Bacteroides thetaiotaomicron BT_4363, Putative alkaline phosphatase

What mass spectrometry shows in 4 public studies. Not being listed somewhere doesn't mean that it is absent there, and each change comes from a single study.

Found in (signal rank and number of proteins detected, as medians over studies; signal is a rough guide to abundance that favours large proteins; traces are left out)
* cultured cells [no. 570 of 2100 (2 studies, 85 to 1000)]
* cultured cells (Bacteroides thetaiotaomicron with Agathobacter rectalis) [no. 1100 of 2000 (1 study)]

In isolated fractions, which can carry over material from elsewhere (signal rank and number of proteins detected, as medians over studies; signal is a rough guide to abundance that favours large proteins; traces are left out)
* cultured cells, outer membrane vesicles [no. 18 of 760 (1 study)]
* cultured cells, membranes [no. 620 of 3200 (1 study)]

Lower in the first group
* outer membrane vesicles from cultures of Bacteroides thetaiotaomicron VPI-5482; glucose-6-phosphate dehydrogenase (BT1221) deletion vs wild type: quantified only in wild type (n=5)